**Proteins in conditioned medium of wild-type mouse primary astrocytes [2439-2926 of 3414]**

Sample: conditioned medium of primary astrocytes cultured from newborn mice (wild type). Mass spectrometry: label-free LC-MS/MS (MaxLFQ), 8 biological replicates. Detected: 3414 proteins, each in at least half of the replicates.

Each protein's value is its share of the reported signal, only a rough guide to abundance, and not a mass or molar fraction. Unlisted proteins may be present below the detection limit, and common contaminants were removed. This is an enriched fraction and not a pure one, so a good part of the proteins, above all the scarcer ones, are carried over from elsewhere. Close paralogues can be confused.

- Iscu — 10 ppm
- Tnpo3 — 10 ppm
- Me2 — 9.9 ppm
- Lrrc57 — 9.9 ppm
- Snx33 — 9.9 ppm
- Ggps1 — 9.9 ppm
- Mfap1b/Mfap1a — 9.9 ppm
- Ifitm3 — 9.9 ppm
- Mtrex — 9.9 ppm
- Cert1 — 9.9 ppm
- Prpf8 — 9.9 ppm
- Sqstm1 — 9.9 ppm
- Rpl38 — 9.8 ppm
- Ppp2r1b — 9.8 ppm
- Sf3a2 — 9.8 ppm, found in 6 of 8
- Rilpl1 — 9.8 ppm
- Stk38 — 9.8 ppm
- Tp53bp1 — 9.7 ppm
- Dnah1 — 9.7 ppm
- Irf2bpl — 9.7 ppm
- Eif4ebp2 — 9.7 ppm
- Hypk — 9.7 ppm
- Raly — 9.7 ppm
- Glt8d1 — 9.7 ppm
- Sf3b5 — 9.6 ppm
- Phyhd1 — 9.6 ppm
- Asap2 — 9.6 ppm
- Qtrt1 — 9.6 ppm
- Pitrm1 — 9.6 ppm
- Bag2 — 9.6 ppm, found in 7 of 8
- Tjap1 — 9.6 ppm
- Snf8 — 9.6 ppm
- Oscp1 — 9.6 ppm
- Rab23 — 9.5 ppm
- C1ql3/C1ql2 — 9.5 ppm
- Rab8a — 9.5 ppm
- Pacs1 — 9.5 ppm
- Ptbp2 — 9.5 ppm
- Arf6 — 9.4 ppm
- Map3k20 — 9.4 ppm
- Cfap20 — 9.4 ppm
- Pym1 — 9.4 ppm
- Gng2 — 9.3 ppm
- Cstf3 — 9.3 ppm
- Arhgef1 — 9.3 ppm
- Ppp1r12b — 9.3 ppm
- Wdr48 — 9.3 ppm
- Dnajb6 — 9.3 ppm
- Pkn1 — 9.3 ppm
- Chid1 — 9.3 ppm
- Rab3gap1 — 9.3 ppm
- Pmm1 — 9.2 ppm
- Rab4b — 9.2 ppm
- Aarsd1 — 9.2 ppm
- Eif1ad — 9.1 ppm
- C1qtnf1 — 9.1 ppm
- Hebp2 — 9.1 ppm
- Mvb12b — 9.1 ppm
- Acadm — 9.1 ppm
- Synm — 9.1 ppm, found in 7 of 8
- Luc7l3 — 9 ppm
- Acot9/Acot10 — 9 ppm
- Ccdc25 — 9 ppm
- Tor1aip1 — 9 ppm
- Scyl2 — 9 ppm
- Dnajc24 — 9 ppm, found in 5 of 8
- Cdkn1c — 9 ppm
- Ckap4 — 9 ppm
- St8sia2 — 8.9 ppm
- Fam98a — 8.9 ppm, found in 7 of 8
- Arl8b — 8.9 ppm
- Wasl — 8.9 ppm
- Adam22 — 8.9 ppm
- Wdr37 — 8.9 ppm
- Bcl2l1 — 8.8 ppm
- Pcyox1 — 8.8 ppm
- Dnajc7 — 8.8 ppm
- Rpl36a — 8.8 ppm
- Srrm2 — 8.7 ppm
- Nudt21 — 8.7 ppm
- Gigyf2 — 8.7 ppm
- Fermt3 — 8.7 ppm
- Frmd8 — 8.7 ppm
- Vps51 — 8.7 ppm
- Wbp11 — 8.7 ppm
- Mta1 — 8.6 ppm
- Nme3 — 8.6 ppm
- Klhdc4 — 8.6 ppm
- Srgap3 — 8.6 ppm, found in 7 of 8
- Ano6 — 8.6 ppm
- H2-K1 — 8.6 ppm
- Gbp3 — 8.6 ppm
- P4ha2 — 8.6 ppm
- Inppl1 — 8.6 ppm
- Baz1b — 8.5 ppm, found in 7 of 8
- Ptpn9 — 8.5 ppm, found in 7 of 8
- Aox1 — 8.5 ppm
- Srpx2 — 8.5 ppm
- Wdr44 — 8.5 ppm
- Spart — 8.5 ppm
- Prorsd1 — 8.5 ppm
- Colec12 — 8.5 ppm
- Fbxo3 — 8.4 ppm
- Rprd1b — 8.4 ppm
- Rimoc1 — 8.4 ppm
- Mon2 — 8.4 ppm
- Smc3 — 8.4 ppm, found in 7 of 8
- Unc45a — 8.4 ppm
- Snx17 — 8.4 ppm
- Wdr54 — 8.4 ppm
- Kgd4 — 8.3 ppm
- Aida — 8.3 ppm
- Pkdcc — 8.3 ppm
- Eri3 — 8.3 ppm
- Creld2 — 8.3 ppm
- Hddc2 — 8.3 ppm
- Mcfd2 — 8.3 ppm
- Kpna1 — 8.3 ppm
- Tbc1d17 — 8.3 ppm
- Zbtb8os — 8.2 ppm, found in 7 of 8
- Casp7 — 8.2 ppm
- Snrnp40 — 8.2 ppm
- Igsf1 — 8.2 ppm
- Sgce — 8.2 ppm
- Timm9 — 8.2 ppm
- Acadvl — 8.2 ppm
- Dock1 — 8.2 ppm
- Megf10 — 8.2 ppm
- Fn3krp — 8.2 ppm
- Casp8 — 8.2 ppm
- Ca3 — 8.2 ppm
- Cln5 — 8.2 ppm
- Eef1e1 — 8.2 ppm
- Nt5c2 — 8.2 ppm
- Matn3 — 8.2 ppm
- Unc119b — 8.1 ppm
- Ankrd13a — 8.1 ppm
- Armc10 — 8.1 ppm
- Chmp2b — 8.1 ppm, found in 7 of 8
- Ppp4c — 8.1 ppm
- Efnb1 — 8.1 ppm, found in 7 of 8
- Pycard — 8.1 ppm
- Kif1c — 8.1 ppm
- Coq9 — 8.1 ppm
- Pofut2 — 8.1 ppm
- Ccn4 — 8.1 ppm
- Wdr13 — 8 ppm
- Ssbp1 — 8 ppm
- Stc1 — 8 ppm
- Gpm6b — 7.9 ppm
- Exosc7 — 7.9 ppm, found in 7 of 8
- Fabp3 — 7.9 ppm
- Uqcrfs1 — 7.9 ppm
- Commd4 — 7.9 ppm
- Fam120c — 7.9 ppm
- Fsd1 — 7.8 ppm
- Tra2a — 7.8 ppm
- Myef2 — 7.8 ppm
- Sec22b — 7.8 ppm
- Rfk — 7.8 ppm
- Camk1d — 7.8 ppm
- Exosc8 — 7.8 ppm
- Rex1bd — 7.8 ppm
- Fmr1 — 7.8 ppm
- Usp39 — 7.8 ppm
- Fxyd1 — 7.8 ppm, found in 6 of 8
- Faim — 7.8 ppm
- Sema3f — 7.7 ppm
- Nudt9 — 7.7 ppm, found in 5 of 8
- Dis3l2 — 7.7 ppm
- Ythdf2 — 7.7 ppm
- Nek7 — 7.7 ppm
- Bloc1s2 — 7.7 ppm, found in 7 of 8
- Pip4k2b — 7.7 ppm
- Csk — 7.7 ppm
- Itgam — 7.7 ppm
- Triobp — 7.6 ppm
- Cdkn2c — 7.6 ppm, found in 7 of 8
- Lsm14a — 7.6 ppm
- Prmt3 — 7.6 ppm
- Q9CRC3 (UPF0235 protein C15orf40 homolog) — 7.6 ppm
- Smu1 — 7.6 ppm
- Edc4 — 7.6 ppm
- Prkab1 — 7.6 ppm
- Trip12 — 7.5 ppm
- Mapkapk2 — 7.5 ppm
- Stambp — 7.5 ppm
- Tubb4a — 7.5 ppm
- Yme1l1 — 7.5 ppm
- Pdzd11 — 7.5 ppm
- Prrc2a — 7.5 ppm
- Sh3bgrl2 — 7.5 ppm
- Macroh2a1 — 7.4 ppm
- Sepsecs — 7.4 ppm
- Fam98b — 7.4 ppm, found in 7 of 8
- Tle3 — 7.4 ppm
- Wipi1 — 7.4 ppm, found in 6 of 8
- Suclg1 — 7.4 ppm
- Polr2g — 7.4 ppm
- Gdf11 — 7.3 ppm
- Ppil4 — 7.3 ppm
- Ktn1 — 7.3 ppm
- Larp4 — 7.3 ppm
- Fas — 7.3 ppm, found in 6 of 8
- Acy3 — 7.3 ppm
- Plcd4 — 7.3 ppm
- Prkci — 7.3 ppm
- Ldlr — 7.3 ppm
- Nub1 — 7.3 ppm
- Trim47 — 7.3 ppm, found in 7 of 8
- Kif1a — 7.3 ppm
- Glmn — 7.3 ppm
- Acot13 — 7.2 ppm
- Apoo — 7.2 ppm
- Cd99l2 — 7.2 ppm
- Siae — 7.2 ppm, found in 7 of 8
- Hgh1 — 7.2 ppm, found in 7 of 8
- Ly86 — 7.2 ppm, found in 7 of 8
- Il4r — 7.2 ppm, found in 7 of 8
- Sdhb — 7.1 ppm
- Tbc1d8b — 7.1 ppm
- Cd47 — 7.1 ppm
- Mybbp1a — 7.1 ppm
- Fbxo4 — 7.1 ppm
- Ivl — 7.1 ppm
- Ppil3 — 7.1 ppm
- Uck1 — 7.1 ppm, found in 7 of 8
- Zwint — 7.1 ppm
- Aldh16a1 — 7.1 ppm
- Pik3r1 — 7.1 ppm
- Myo6 — 7.1 ppm
- Mta2 — 7.1 ppm
- Anapc4 — 7 ppm, found in 7 of 8
- Cfap418 — 7 ppm
- Nup62 — 7 ppm, found in 7 of 8
- Psmb9 — 7 ppm
- Drg1 — 7 ppm
- Pus7 — 7 ppm
- Tes — 7 ppm
- Cetn2/Cetn1 — 7 ppm
- Cab39l — 7 ppm
- Baiap2 — 7 ppm, found in 6 of 8
- Ubac1 — 7 ppm
- Rbm39 — 7 ppm
- Impa2 — 7 ppm
- Rabif — 7 ppm, found in 6 of 8
- Csnk2b — 7 ppm
- Ap2s1 — 6.9 ppm
- Lysmd2 — 6.9 ppm
- Zranb2 — 6.9 ppm
- Cxcl5 — 6.9 ppm, found in 7 of 8
- Anxa8 — 6.9 ppm
- Mvk — 6.9 ppm
- Adam12 — 6.9 ppm
- Cdc23 — 6.9 ppm, found in 7 of 8
- Mustn1 — 6.9 ppm
- Nova1 — 6.9 ppm
- Cc2d1b — 6.9 ppm
- Glrx5 — 6.9 ppm
- Angptl4 — 6.9 ppm, found in 7 of 8
- Sfr1 — 6.8 ppm
- Ccdc3 — 6.8 ppm
- Arhgap5 — 6.8 ppm
- Dtd2 — 6.8 ppm
- Polr2c — 6.7 ppm
- Rbms1/Rbms2/Rbms3 — 6.7 ppm
- Exoc4 — 6.7 ppm
- Anapc1 — 6.7 ppm
- Cpt2 — 6.7 ppm, found in 7 of 8
- Mapk8ip3 — 6.6 ppm
- Dcun1d1 — 6.6 ppm
- Golph3 — 6.6 ppm, found in 6 of 8
- Znf451 — 6.6 ppm, found in 6 of 8
- Mgat1 — 6.6 ppm
- Crmp1 — 6.6 ppm
- Ccn3 — 6.6 ppm
- St3gal2 — 6.6 ppm
- Heatr3 — 6.6 ppm
- Fam136a — 6.6 ppm
- Eef1akmt1 — 6.6 ppm
- Pak3 — 6.6 ppm
- Itpk1 — 6.6 ppm, found in 4 of 8
- Dynlt3 — 6.6 ppm
- Nfasc — 6.6 ppm
- Clasp2 — 6.6 ppm
- Gtf2i — 6.6 ppm
- Prkcd — 6.5 ppm
- Hk3 — 6.5 ppm
- Kctd5 — 6.5 ppm
- Polr2b — 6.5 ppm
- Gcsh — 6.5 ppm, found in 6 of 8
- Trim16 — 6.5 ppm
- Emc8 — 6.5 ppm
- Tcp11l1 — 6.5 ppm
- Tigar — 6.5 ppm, found in 7 of 8
- Nfyc — 6.5 ppm
- Fxyd6 — 6.5 ppm
- Igsf10 — 6.5 ppm
- St3gal6 — 6.5 ppm
- Nup37 — 6.5 ppm
- Atp6v0d1 — 6.5 ppm
- Ifi211/Ifi204/Ifi205a — 6.5 ppm
- Ppa2 — 6.5 ppm
- Apaf1 — 6.5 ppm
- Rock1 — 6.5 ppm, found in 7 of 8
- Uqcrh — 6.4 ppm
- Gne — 6.4 ppm
- Xxylt1 — 6.4 ppm
- Rpl32 — 6.4 ppm
- Cdc5l — 6.4 ppm
- Commd8 — 6.4 ppm
- Borcs5 — 6.4 ppm, found in 7 of 8
- Mtor — 6.3 ppm
- Fbln7 — 6.3 ppm
- Ift27 — 6.3 ppm
- Fto — 6.3 ppm
- Itga6 — 6.3 ppm
- Cyb5b — 6.3 ppm
- C1qbp — 6.3 ppm
- Atg7 — 6.3 ppm
- Prune2 — 6.3 ppm
- Arfgef2 — 6.3 ppm
- Crygs — 6.3 ppm
- Pkia — 6.3 ppm
- Abi2 — 6.3 ppm
- Fyco1 — 6.2 ppm, found in 7 of 8
- Mpdz — 6.2 ppm
- Rap1a — 6.2 ppm
- Arhgap12 — 6.2 ppm
- Crtap — 6.2 ppm, found in 6 of 8
- Cdc34 — 6.2 ppm
- Fgfrl1 — 6.2 ppm
- Psme3ip1 — 6.2 ppm
- Olfml2b — 6.2 ppm
- Hgfac — 6.2 ppm
- Ube4a — 6.1 ppm
- Dsc2 — 6.1 ppm
- Nhlrc3 — 6.1 ppm
- Spag7 — 6.1 ppm
- Pitpnc1 — 6.1 ppm
- Fam234a — 6.1 ppm
- Gpsm1 — 6.1 ppm
- Snrpb/Snrpn/Edem1 — 6.1 ppm
- Ak6 — 6.1 ppm
- Cdc123 — 6 ppm
- Ilkap — 6 ppm
- Nherf2 — 6 ppm
- Uap1 — 6 ppm
- Snca — 6 ppm
- Aimp2 — 6 ppm
- Hsd17b8 — 6 ppm
- Ttyh1 — 6 ppm
- Arrb1 — 6 ppm
- Ggct — 6 ppm
- Ildr2 — 6 ppm
- Itm2c — 6 ppm
- Thnsl2 — 6 ppm
- Snrpc — 6 ppm
- Hspa14 — 6 ppm
- Emilin2 — 6 ppm, found in 7 of 8
- Srgn — 6 ppm
- Trip10 — 5.9 ppm
- Sorcs1 — 5.9 ppm, found in 7 of 8
- Metap1 — 5.9 ppm, found in 7 of 8
- Cdc37l1 — 5.9 ppm
- Ptprm — 5.9 ppm, found in 7 of 8
- Chrdl1 — 5.9 ppm
- Ciao2b — 5.9 ppm
- Parp3 — 5.9 ppm
- Kcnab2 — 5.9 ppm
- Rraga/Rragb — 5.9 ppm
- Rpl29 — 5.9 ppm, found in 7 of 8
- Cxcl10 — 5.9 ppm, found in 7 of 8
- Ube2g1 — 5.9 ppm
- Nup98 — 5.9 ppm
- Cdk2 — 5.8 ppm, found in 7 of 8
- Ube2e2/Ube2e3/Ube2e1 — 5.8 ppm, found in 6 of 8
- Atp5pd — 5.8 ppm
- Ahcyl2 — 5.8 ppm, found in 7 of 8
- Ssu72 — 5.8 ppm
- Hapln1 — 5.7 ppm
- Elp4 — 5.7 ppm
- Dlst — 5.7 ppm
- Scamp1 — 5.7 ppm
- Tpst1 — 5.7 ppm
- Mindy2 — 5.7 ppm
- Smad2/Smad9 — 5.7 ppm
- Fam50a — 5.7 ppm
- Hadhb — 5.7 ppm
- Papss2 — 5.7 ppm
- Gpc6 — 5.7 ppm
- Myl6b — 5.7 ppm
- Chmp7 — 5.7 ppm, found in 7 of 8
- Ltn1 — 5.6 ppm, found in 7 of 8
- Timp4 — 5.6 ppm
- Exosc9 — 5.6 ppm, found in 7 of 8
- Anapc5 — 5.6 ppm, found in 7 of 8
- Rnf213 — 5.6 ppm, found in 7 of 8
- Pmpcb — 5.6 ppm
- Trip6 — 5.6 ppm, found in 6 of 8
- Nexn — 5.6 ppm
- Dnm3 — 5.6 ppm
- Myadm — 5.6 ppm
- Iars2 — 5.6 ppm
- Acot11 — 5.6 ppm
- Ndufv2 — 5.5 ppm
- Dctn6 — 5.5 ppm, found in 7 of 8
- Cntn1 — 5.5 ppm
- Rwdd4 — 5.5 ppm
- Nfia — 5.5 ppm, found in 7 of 8
- Xpo5 — 5.5 ppm
- Chchd4 — 5.5 ppm
- Npm3 — 5.5 ppm
- Ube3c — 5.5 ppm
- Nmi — 5.5 ppm, found in 7 of 8
- Saal1 — 5.5 ppm
- Tbl1xr1/Tbl1x — 5.5 ppm, found in 7 of 8
- Shoc2 — 5.5 ppm
- Dysf — 5.5 ppm
- Strip1 — 5.4 ppm, found in 7 of 8
- Pld4 — 5.4 ppm, found in 6 of 8
- Eipr1 — 5.4 ppm
- Vcpip1 — 5.4 ppm, found in 7 of 8
- Fxn — 5.4 ppm, found in 7 of 8
- Wdr45b — 5.4 ppm
- Pik3cb — 5.4 ppm
- Ago1 — 5.4 ppm
- Mms19 — 5.4 ppm
- Rabl6 — 5.4 ppm
- Nectin1 — 5.4 ppm, found in 7 of 8
- Prss35 — 5.4 ppm
- Gabarapl1/Gabarap — 5.4 ppm, found in 6 of 8
- Tab1 — 5.3 ppm
- Ubxn4 — 5.3 ppm
- Tor1b — 5.3 ppm
- Clstn2 — 5.3 ppm
- Atp2b1 — 5.3 ppm
- Lrrc4b — 5.3 ppm
- Slc38a3 — 5.3 ppm, found in 7 of 8
- Eefsec — 5.3 ppm
- Pald1 — 5.3 ppm
- Pdcd2 — 5.2 ppm, found in 7 of 8
- Fcsk — 5.2 ppm
- Dym — 5.2 ppm, found in 7 of 8
- Cmpk2 — 5.2 ppm
- Gk — 5.2 ppm
- Tmed10 — 5.2 ppm
- Mrc2 — 5.2 ppm
- Fkbp14 — 5.2 ppm, found in 7 of 8
- H1-1 — 5.2 ppm
- Nup54 — 5.1 ppm
- Commd6 — 5.1 ppm, found in 6 of 8
- Q5EBG8 (Uncharacterized protein C1orf50 homolog) — 5.1 ppm, found in 6 of 8
- Mindy3 — 5.1 ppm
- Pten — 5.1 ppm, found in 7 of 8
- Nlgn3 — 5.1 ppm
- Icoslg — 5.1 ppm, found in 7 of 8
- Haghl — 5.1 ppm
- Idh3g — 5.1 ppm
- Plpp3 — 5.1 ppm
- Gdpd2 — 5 ppm, found in 6 of 8
- Exoc3 — 5 ppm
- Pelo — 5 ppm
- Rasa3 — 5 ppm
- Rab32 — 5 ppm
- Zc3h4 — 5 ppm
- Fuca2 — 5 ppm
- Septin6 — 5 ppm
- Golga3 — 5 ppm
- Emd — 5 ppm
- Dtymk — 5 ppm, found in 7 of 8
- Iglon5 — 5 ppm
- Hdac4 — 4.9 ppm
- Cirbp — 4.9 ppm
- Efna1 — 4.9 ppm, found in 5 of 8
- Pih1d1 — 4.9 ppm, found in 7 of 8
- Gpld1 — 4.9 ppm
- S100b — 4.9 ppm, found in 6 of 8
- Tnpo2 — 4.9 ppm
- Gfer — 4.9 ppm, found in 6 of 8
- Ak5 — 4.9 ppm
- Gas1 — 4.8 ppm
- Gsta3 — 4.8 ppm, found in 6 of 8
- Larp4b — 4.8 ppm
- Plscr3 — 4.8 ppm
- Diaph2 — 4.8 ppm, found in 6 of 8
- Pofut1 — 4.7 ppm
- Armh3 — 4.7 ppm